**Vitis vinifera VIT_13s0067g00550 (Clathrin light chain)**

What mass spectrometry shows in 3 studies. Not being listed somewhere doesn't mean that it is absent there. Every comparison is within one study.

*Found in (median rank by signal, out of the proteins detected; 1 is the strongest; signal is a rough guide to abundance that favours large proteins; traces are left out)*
• leaf petiole (Vitis vinifera with Grapevine red blotch virus)  no. 220 of 4000 (1 study)
• leaf petiole  no. 250 of 3900 (1 study)
• berry skin (Vitis vinifera with Vitis berlandieri with Vitis riparia)  no. 350 of 1000 (1 study)
• berry mesocarp  no. 460 of 1400 (1 study)
• berry skin  no. 420 of 1000 (1 study)
• berry skin (Vitis vinifera with Vitis labrusca)  no. 510 of 820 (1 study)
• young leaf  no. 1000 of 2400 (1 study)
• young leaf (Vitis vinifera with Grapevine red blotch virus)  no. 1200 of 2400 (1 study)
• leaf (Vitis vinifera with Grapevine red blotch virus)  no. 1600 of 3000 (1 study)
• leaf  no. 1700 of 2900 (1 study)

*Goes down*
• post-veraison vs pre-veraison, in berry mesocarp of Niagara Rosada grapevine: 1.9x (n=3)
• post-veraison vs veraison, in berry mesocarp of Niagara Rosada grapevine: 1.8x (n=3)